**Lzts2 (Leucine zipper putative tumor suppressor 2) in Rattus norvegicus [Q3LUD4]**

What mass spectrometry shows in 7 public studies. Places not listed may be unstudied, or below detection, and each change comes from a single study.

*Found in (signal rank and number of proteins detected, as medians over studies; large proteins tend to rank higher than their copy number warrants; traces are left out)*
INS-1 832/13 cells: rank 2000 of 3200 (1 study)
cultured neuronal cells: rank 3400 of 6300 (1 study)
hippocampus: rank 3200 of 4800 (1 study)
INS-1E cells: rank 4800 of 10000 (1 study)
neurointermediate lobe of pituitary: rank 4300 of 6800 (1 study)

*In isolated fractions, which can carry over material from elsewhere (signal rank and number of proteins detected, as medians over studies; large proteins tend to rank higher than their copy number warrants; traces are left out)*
INS-1E cells, nucleus: rank 1100 of 9300 (1 study)

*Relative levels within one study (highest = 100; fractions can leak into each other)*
fractions of INS-1E cells: nucleus 100, membranes 10, whole 8, cytoplasm 6

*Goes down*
thapsigargin 200 nM (16 h) vs untreated [rat INS-1E insulinoma cells]: 1.4x (n=2)
thapsigargin 200 nM (24 h) vs untreated [rat INS-1E insulinoma cells]: 1.5x (n=2)
3 days of differentiation vs undifferentiated myoblasts [membrane-enriched fraction of rat L6 myoblast cell line differentiated into myotubes]: 1.5x (n=3)
7-day myotubes vs undifferentiated myoblasts [membrane-enriched fraction of rat L6 myoblast cell line differentiated into myotubes]: 2x (n=3)

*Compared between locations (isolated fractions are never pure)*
cytoplasm vs total lysate [Rattus norvegicus INS-1E cells]: 1.7x lower (n=3)
nucleus vs total lysate [Rattus norvegicus INS-1E cells]: 11x higher (n=3)